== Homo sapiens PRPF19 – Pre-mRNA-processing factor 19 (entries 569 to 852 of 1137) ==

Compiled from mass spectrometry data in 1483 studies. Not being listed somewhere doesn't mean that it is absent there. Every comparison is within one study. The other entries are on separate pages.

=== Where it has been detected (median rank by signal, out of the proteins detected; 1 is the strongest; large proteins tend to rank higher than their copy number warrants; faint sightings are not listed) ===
* ovarian clear cell carcinoma cells	rank 1000 of 6100 (1 study)
* transplanted colon organoids	rank 900 of 4700 (1 study)
* pancreatic islets	rank 900 of 4700 (3 studies, 400 to 1100)
* 786-O cells	rank 570 of 1900 (2 studies, 450 to 700)
* GSC456 glioblastoma stem cells	rank 1100 of 7000 (1 study)
* bone marrow mesenchymal stem cells	rank 980 of 5500 (2 studies, 910 to 1100)
* cancer-associated fibroblasts	rank 1100 of 6700 (2 studies, 960 to 1200)
* ileum	rank 790 of 3500 (1 study)
* hTERT-BJ-5ta fibroblasts	rank 640 of 2300 (1 study)
* pancreatic ductal adenocarcinoma xenograft (Homo sapiens with Mus musculus)	rank 700 of 2800 (1 study)
* RPMI-8226 cells	rank 930 of 4900 (3 studies, 570 to 990)
* trophectoderm stem cells	rank 730 of 3000 (1 study)
* colorectal adenoma	rank 960 of 5200 (2 studies, 740 to 1200)
* tonsil	rank 800 of 3600 (2 studies, 590 to 1000)
* MRC-5 cells	rank 800 of 3500 (3 studies, 770 to 2300)
* iPSC-derived retinal pigment epithelium	rank 1200 of 7600 (1 study)
* neuroepithelial stem cells	rank 760 of 3200 (1 study)
* gingival fibroblasts (Homo sapiens with Human alphaherpesvirus 1)	rank 960 of 5200 (1 study)
* valve interstitial cells	rank 1200 of 7600 (1 study)
* skin organoid epidermis	rank 1100 of 7100 (1 study)
* choroid plexus organoids	rank 1100 of 6300 (1 study)
* pleura	rank 1000 of 5500 (1 study)
* intestinal epithelial cell monolayers	rank 1000 of 5500 (1 study)
* CaOV3 cells	rank 960 of 5000 (1 study)
* gastric tumor tissue immune cells	rank 550 of 1600 (1 study)
* 1BR3-hTERT cells	rank 1200 of 7400 (1 study)
* C3A cells	rank 800 of 3400 (1 study)
* pancreatic neuroendocrine neoplasm	rank 1200 of 7000 (1 study)
* CD8+ T cell clones	rank 740 of 2800 (1 study)
* monocyte-derived dendritic cells	rank 640 of 2100 (1 study)
* SiHa cells (Homo sapiens with Human papillomavirus type 16)	rank 870 of 3900 (1 study)
* endothelial cells	rank 720 of 2700 (2 studies, 410 to 1000)
* SNU-C5 cells (Homo sapiens with Escherichia coli)	rank 1300 of 9100 (1 study)
* Caki-1 cells	rank 650 of 2200 (3 studies, 290 to 700)
* JSQ-3 cells	rank 800 of 3300 (1 study)
* pancreatic stroma	rank 1000 of 5300 (1 study)
* SK-OV-3 cells	rank 920 of 4400 (4 studies, 760 to 1400)
* colon	rank 920 of 4400 (7 studies, 610 to 1200)
* CD8+ T cells	rank 680 of 2400 (4 studies, 340 to 940)
* H1792 cells	rank 760 of 2900 (1 study)
* articular chondrocytes	rank 1200 of 7200 (1 study)
* pancreatic ductal adenocarcinoma cells	rank 540 of 1400 (1 study)
* prostate cancer organoids	rank 1200 of 7100 (1 study)
* skin	rank 840 of 3400 (11 studies, middle half 790 to 970)
* MEL202 R625G-DEG cells	rank 1300 of 7900 (1 study)
* CHP-212 cells	rank 620 of 1900 (1 study)
* aortic endothelial cells	rank 1100 of 6100 (2 studies, 730 to 1500)
* skin-derived mast cells	rank 920 of 4100 (1 study)
* cerebellum	rank 880 of 3700 (4 studies, 630 to 1200)
* C-33 A cells	rank 530 of 1400 (1 study)
* cytotrophoblast progenitor cells	rank 780 of 2900 (1 study)
* monocyte-derived mature dendritic cells	rank 900 of 3900 (1 study)
* paraganglioma	rank 850 of 3500 (1 study)
* endothelial colony forming cells	rank 1300 of 8300 (1 study)
* RPE1 cells	rank 800 of 3000 (5 studies, 300 to 840)
* retina	rank 920 of 4100 (2 studies, 790 to 1100)
* spleen	rank 820 of 3200 (1 study)
* circulating osteoprogenitor cells	rank 770 of 2900 (1 study)
* THP-1 macrophages (Homo sapiens with Vaccinia virus)	rank 1200 of 7200 (1 study)
* HFFF-TERT fibroblasts (Homo sapiens with Human betaherpesvirus 5)	rank 1200 of 7000 (2 studies, 990 to 1400)
* A549 cells (Homo sapiens with Simian adenovirus Y25 with Severe acute respiratory syndrome coronavirus 2)	rank 1200 of 6400 (1 study)
* mature monocyte-derived dendritic cells	rank 900 of 3800 (1 study)
* exocrine pancreas	rank 1100 of 5800 (2 studies, 530 to 1700)
* cholangiocytes	rank 1300 of 7500 (1 study)
* osteoblasts	rank 1200 of 7100 (1 study)
* cartilage chondrocytes	rank 820 of 3100 (1 study)
* 3D bone model	rank 860 of 3300 (1 study)
* mature monocyte-derived dendritic cells (Homo sapiens with human herpesvirus 1)	rank 910 of 3800 (1 study)
* epidermis of skin equivalent	rank 900 of 3700 (1 study)
* AMO-1 cells	rank 930 of 3900 (2 studies, 930 to 940)
* pancreas	rank 890 of 3600 (6 studies, 270 to 1600)
* HFF-1 cells	rank 1000 of 4700 (4 studies, 620 to 1400)
* skin fibroblasts	rank 960 of 4100 (9 studies, middle half 690 to 1500)
* gingival epithelial cells	rank 510 of 1100 (1 study)
* testis	rank 1200 of 5700 (1 study)
* urinary bladder	rank 1000 of 4600 (1 study)
* jejunal mucosa	rank 1200 of 6400 (1 study)
* jejunal enterocytes	rank 1200 of 6200 (1 study)
* Tig120 fibroblasts	rank 900 of 3500 (1 study)
* KGN cells	rank 980 of 4100 (3 studies, 610 to 1300)
* pancreatic β-like cell spheroids	rank 740 of 2400 (1 study)
* SNU-C5 cells	rank 1400 of 8000 (1 study)
* iPSC-derived macrophages	rank 1000 of 4500 (4 studies, 410 to 1400)
* honeycomb cyst airway	rank 920 of 3500 (1 study)
* VL-17A cells	rank 1200 of 6100 (1 study)
* HFFF2 cells (Homo sapiens with Human betaherpesvirus 5)	rank 1300 of 6800 (1 study)
* cancer cell lines	rank 1300 of 6900 (2 studies, 630 to 2000)
* nasal epithelium ALI culture	rank 1000 of 4300 (1 study)
* synovial membrane	rank 1300 of 7000 (1 study)
* vertebra	rank 1200 of 5700 (1 study)
* breast	rank 1000 of 4200 (4 studies, 720 to 1600)
* brainstem	rank 1000 of 4000 (1 study)
* OE19 cells	rank 910 of 3200 (1 study)
* adrenal gland	rank 1300 of 6300 (3 studies, 1000 to 1600)
* esophagus	rank 1100 of 4600 (4 studies, 920 to 1600)
* nasal epithelium ALI culture (Homo sapiens with Severe acute respiratory syndrome coronavirus 2)	rank 1100 of 4300 (1 study)
* adipose tissue mast cells	rank 870 of 3000 (1 study)
* tumor-associated macrophages	rank 1100 of 4700 (2 studies, 610 to 1600)
* BeWo b30 cells	rank 1000 of 4000 (1 study)
* keratinocytes	rank 1000 of 4100 (6 studies, 290 to 2200)
* colon mucosa	rank 990 of 3700 (4 studies, 840 to 1100)
* HFF-1 cells (Homo sapiens with Monkeypox virus)	rank 890 of 3000 (1 study)
* HEK293T cells (Homo sapiens with Human immunodeficiency virus 2)	rank 480 of 890 (1 study)
* thoracic aorta	rank 1300 of 6800 (1 study)
* monocyte-derived macrophages	rank 1100 of 4300 (9 studies, middle half 870 to 1200)
* lung	rank 950 of 3400 (9 studies, middle half 660 to 1000)
* ovary	rank 990 of 3600 (2 studies, 580 to 1400)
* embryo	rank 570 of 1200 (1 study)
* prefrontal cortex	rank 1500 of 8500 (1 study)
* bronchial epithelial cells (Homo sapiens with Severe acute respiratory syndrome-related coronavirus)	rank 1200 of 5400 (1 study)
* bronchial epithelial cells (Homo sapiens with Severe acute respiratory syndrome coronavirus 2)	rank 1200 of 5400 (1 study)
* iPSC-derived neural stem cells (Homo sapiens with Zika virus)	rank 650 of 1500 (1 study)
* bronchial epithelial cells	rank 1000 of 3700 (3 studies, 630 to 1200)
* internal thoracic artery endothelial cells	rank 930 of 3000 (1 study)
* SCC61 cells	rank 990 of 3300 (1 study)
* WI-38 cells	rank 870 of 2500 (1 study)
* dermal fibroblasts	rank 1300 of 5300 (10 studies, middle half 970 to 1400)
* myospheres	rank 870 of 2500 (1 study)
* differentiated neurons	rank 990 of 3200 (1 study)
* oral squamous cell carcinoma	rank 1200 of 4600 (1 study)
* dermal lymphatic endothelial cells	rank 1200 of 4600 (1 study)
* pelvis	rank 1300 of 5400 (1 study)
* menstrual blood-derived mesenchymal stem cells	rank 630 of 1300 (1 study)
* podocytes	rank 910 of 2700 (2 studies, 680 to 1100)
* T2 cells	rank 1200 of 4700 (1 study)
* cardiac fibroblasts	rank 1000 of 3200 (2 studies, 770 to 1200)
* myotubes	rank 1100 of 3700 (2 studies)
* myoblasts (Homo sapiens with Zika virus)	rank 1000 of 3300 (1 study)
* UMRC-2 cells	rank 880 of 2400 (1 study)
* maternal-fetal contact region	rank 630 of 1200 (1 study)
* liver spheroids	rank 1100 of 3700 (2 studies, 940 to 1300)
* iPSC-derived neural stem cells (Homo sapiens with Dengue virus)	rank 700 of 1500 (1 study)
* blood neutrophils	rank 1100 of 3500 (10 studies, middle half 860 to 1200)
* testicular peritubular cells	rank 920 of 2600 (2 studies, 710 to 1100)
* aortic smooth muscle cells	rank 1300 of 5300 (1 study)
* KURAMOCHI cells	rank 1300 of 5100 (1 study)
* macrophages	rank 1100 of 3600 (2 studies, 1000 to 1200)
* small airway	rank 950 of 2600 (1 study)
* SNU-475 cells	rank 600 of 1000 (1 study)
* SK-BR-3 cells	rank 1400 of 5600 (3 studies, 310 to 2100)
* PANC-1 and stellate cell co-culture	rank 880 of 2200 (1 study)
* SiHa cells	rank 710 of 1400 (1 study)
* primary hepatocytes	rank 1400 of 5400 (2 studies, 1300 to 1500)
* pelvis bone marrow	rank 1400 of 5500 (1 study)
* NP/inner annulus fibrosus	rank 600 of 990 (1 study)
* HCT-15 cells	rank 1500 of 5900 (2 studies, 840 to 2100)
* SGBS preadipocytes	rank 970 of 2600 (1 study)
* intervertebral disc (Homo sapiens with Mycobacterium tuberculosis)	rank 710 of 1400 (1 study)
* fibroblasts (Homo sapiens with Murine respirovirus)	rank 1600 of 7300 (1 study)
* RMG-1 cells	rank 970 of 2500 (1 study)
* ACH-3P cells	rank 980 of 2600 (1 study)
* rectal cancer	rank 1200 of 4000 (1 study)
* bone marrow mesenchymal stromal cells	rank 1400 of 4800 (2 studies, 930 to 1800)
* alveolar type 2 epithelial cells	rank 1000 of 2600 (1 study)
* iPSC-derived neural stem cells	rank 760 of 1500 (1 study)
* B cells	rank 1100 of 2900 (3 studies, 340 to 1700)
* high-grade glioma	rank 1200 of 3500 (2 studies, 1100 to 1300)
* colon goblet cells	rank 1600 of 6800 (1 study)
* metastatic tumor	rank 920 of 2100 (1 study)
* ascending colon	rank 960 of 2300 (1 study)
* gastric tumor tissue	rank 780 of 1500 (1 study)
* glomeruli	rank 1300 of 3800 (2 studies, 1100 to 1400)
* glioblastoma tumor	rank 1100 of 3100 (1 study)
* foreskin fibroblasts	rank 1100 of 3000 (3 studies, 540 to 2200)
* kidney	rank 1300 of 3900 (5 studies, 450 to 2300)
* bronchoalveolar lavage fluid	rank 1200 of 3200 (2 studies, 1100 to 1200)
* fibroblastic foci	rank 1100 of 2700 (1 study)
* neutrophils	rank 1100 of 2900 (5 studies, 950 to 1700)
* esophageal epithelium	rank 1100 of 2500 (1 study)
* liver	rank 1500 of 4700 (20 studies, middle half 1300 to 1700)
* nasal mucosa	rank 1300 of 4000 (1 study)
* endometrial organoids	rank 690 of 1100 (1 study)
* skeletal muscle myotubes	rank 1200 of 3400 (2 studies, 930 to 1600)
* distal colon	rank 840 of 1600 (1 study)
* hepatocytes	rank 1300 of 3500 (7 studies, 960 to 1700)
* anterior lens capsule	rank 1600 of 5500 (1 study)
* dorsolateral prefrontal cortex	rank 1100 of 2800 (1 study)
* olfactory bulb	rank 1200 of 3000 (2 studies, 1100 to 1300)
* right atrium	rank 1600 of 5200 (2 studies, 1500 to 1600)
* proximal colon	rank 850 of 1600 (1 study)
* tear fluid	rank 1200 of 3100 (3 studies, 230 to 2000)
* lymph node	rank 970 of 2000 (1 study)
* placenta	rank 870 of 1600 (3 studies, 640 to 1500)
* exocrine pancreas parenchyma	rank 1100 of 2500 (1 study)
* kidney cortex	rank 1200 of 3100 (3 studies, 650 to 1500)
* MKN45 cells	rank 1100 of 2400 (1 study)
* left atrium	rank 1600 of 5300 (1 study)
* prostate	rank 1100 of 2500 (3 studies, 710 to 1600)
* ReN-derived astrocytes	rank 1100 of 2300 (1 study)
* dermis	rank 1200 of 2500 (2 studies, 840 to 1500)
* skull	rank 1500 of 4200 (2 studies, 1300 to 1600)
* stem cell-derived islets	rank 1600 of 4700 (1 study)
* cerebral cortex	rank 1700 of 5500 (5 studies, 1300 to 2200)
* synovial fibroblasts	rank 1800 of 6000 (1 study)
* prostate tumor xenograft	rank 900 of 1500 (1 study)
* myoblasts	rank 1200 of 2700 (2 studies, 1100 to 1300)
* kidney tubulointerstitium	rank 1900 of 6800 (1 study)
* HFE145 cells	rank 1200 of 2400 (1 study)
* melanoma tumor	rank 1200 of 2700 (1 study)
* NCM460 cells	rank 880 of 1300 (1 study)
* decidua	rank 1000 of 1900 (1 study)
* LM2 cells	rank 2100 of 7400 (1 study)
* premotor cortex	rank 1500 of 3700 (1 study)
* NUGC-4 cells	rank 1200 of 2300 (1 study)
* terminal ileum	rank 950 of 1500 (1 study)
* gastric tumor stroma	rank 960 of 1500 (1 study)
* right atrial appendage	rank 1500 of 3900 (1 study)
* interventricular septum	rank 1800 of 5400 (1 study)
* frontal cortex	rank 1600 of 4100 (3 studies, 940 to 1700)
* left ventricle	rank 1900 of 5600 (4 studies, 1300 to 2100)
* urine	rank 1200 of 2300 (1 study)
* stratum corneum	rank 1500 of 3500 (1 study)
* brown adipocytes	rank 1400 of 3100 (1 study)
* brain	rank 1800 of 5100 (3 studies, 1400 to 1800)
* MDA-MB-436 cells	rank 1000 of 1600 (1 study)
* middle temporal gyrus	rank 1400 of 3200 (1 study)
* skull bone marrow	rank 1700 of 4300 (1 study)
* subcutaneous adipose tissue	rank 1600 of 3900 (3 studies, 1300 to 1700)
* sensorimotor cortex	rank 1500 of 3200 (1 study)
* HFFF2 cells	rank 2100 of 6700 (1 study)
* soleus muscle	rank 1500 of 3600 (1 study)
* tumor interstitial fluid	rank 1200 of 2200 (1 study)
* thyroid	rank 1200 of 2000 (2 studies, 1000 to 1400)
* oral squamous cell carcinoma tissue	rank 1100 of 1700 (1 study)
* gingiva	rank 1000 of 1400 (1 study)
* HFF cells infected with parasites (Toxoplasma gondii with Homo sapiens)	rank 1700 of 4000 (1 study)
* pancreatic tumor stroma	rank 1200 of 1900 (1 study)
* entorhinal cortex	rank 1900 of 4800 (1 study)
* perirhinal cortex	rank 1900 of 4900 (1 study)
* carotid artery	rank 1300 of 2200 (1 study)
* hepatocyte spheroids	rank 1500 of 3200 (3 studies, 1400 to 1500)
* cultured adipocytes	rank 2100 of 6000 (1 study)
* temporal cortex	rank 1900 of 4800 (2 studies)
* epithelium overlying fibroblastic foci	rank 1400 of 2500 (1 study)
* HepaRG cells	rank 1300 of 2200 (3 studies, 760 to 1300)
* myocardium	rank 2100 of 6000 (1 study)
* colon submucosa/wall	rank 1500 of 3000 (1 study)
* visceral adipose tissue	rank 1400 of 2400 (2 studies, 1200 to 1500)
* urothelial tumor cells	rank 1800 of 3700 (1 study)
* anus	rank 1500 of 2600 (1 study)
* white matter	rank 1800 of 3600 (3 studies, 1400 to 2400)
* aortic valve	rank 1800 of 3800 (1 study)
* thrombus	rank 1400 of 2300 (1 study)
* MRC-5 cells (Homo sapiens with Simian adenovirus Y25 with Severe acute respiratory syndrome coronavirus 2)	rank 2300 of 5900 (1 study)
* vertebra bone marrow	rank 2200 of 5400 (1 study)
* skeletal muscle fibers	rank 1800 of 3200 (1 study)
* Purkinje cells	rank 1900 of 3400 (1 study)
* hippocampus	rank 2100 of 4200 (3 studies, 1300 to 2600)
* ABC-1 cells	rank 1900 of 3300 (1 study)
* carotid atherosclerotic plaque	rank 2100 of 4400 (1 study)
* sonicate fluid	rank 1700 of 2700 (1 study)
* coronary artery smooth muscle cells	rank 1900 of 3600 (2 studies, 1900 to 2000)
* urothelial tumoroids	rank 2000 of 3800 (1 study)
* heart	rank 2200 of 4200 (3 studies, 850 to 2500)
* medulla oblongata	rank 1800 of 2900 (1 study)
* substantia nigra	rank 2400 of 5000 (2 studies, 2100 to 2700)
* heart left ventricle	rank 2800 of 6800 (2 studies, 2000 to 3500)
* intestine	rank 1700 of 2600 (1 study)
* adrenal medulla	rank 1700 of 2400 (1 study)
* temporal lobe	rank 2200 of 3800 (1 study)
* RERF-LC-KJ cells	rank 2000 of 3300 (1 study)
* muscle-tendon tissue	rank 2000 of 3000 (1 study)
* hepatic progenitor cells	rank 2100 of 3400 (1 study)
* occipital cortex	rank 2300 of 3800 (1 study)
* femoral artery	rank 2300 of 3600 (1 study)
* CA1 region of hippocampus	rank 2800 of 5300 (1 study)
* meninges	rank 2100 of 3100 (1 study)
* sperm	rank 3400 of 6800 (2 studies, 2400 to 4400)
* skeletal muscle	rank 2700 of 4200 (5 studies, 1200 to 3400)

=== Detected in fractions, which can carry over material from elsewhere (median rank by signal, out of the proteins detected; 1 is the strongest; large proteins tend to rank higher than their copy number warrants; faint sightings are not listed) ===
* HAP1 cells, nucleus	rank 51 of 2400 (1 study)
* KBM-7 cells, chromatin	rank 63 of 3200 (1 study)
* HEK293F cells, nucleus	rank 80 of 5100 (1 study)
* MDA-MB-231 cells, nucleus	rank 99 of 4600 (1 study)
* HEK293 cells, chromatin	rank 98 of 4500 (1 study)
* HEK293 cells, nucleoplasm	rank 92 of 3700 (2 studies, 74 to 110)
* HEK293 cells, Sarkosyl-soluble fraction	rank 90 of 3300 (1 study)
* U2OS cells, chromatin	rank 98 of 3600 (2 studies, 56 to 140)
* BEAS-2B cells, nucleus	rank 110 of 3600 (1 study)
* RPE1 cells, chromatin	rank 130 of 4600 (1 study)
* REH cells, nucleus	rank 76 of 1400 (1 study)
* U2OS cells, nucleus	rank 110 of 2300 (2 studies, 94 to 120)
* NCI-H358 tumoroids, extracellular matrix extract	rank 110 of 2500 (1 study)
* Jurkat cells, nucleus	rank 110 of 1900 (1 study)
* MIHA cells, extracellular vesicles	rank 100 of 1800 (1 study)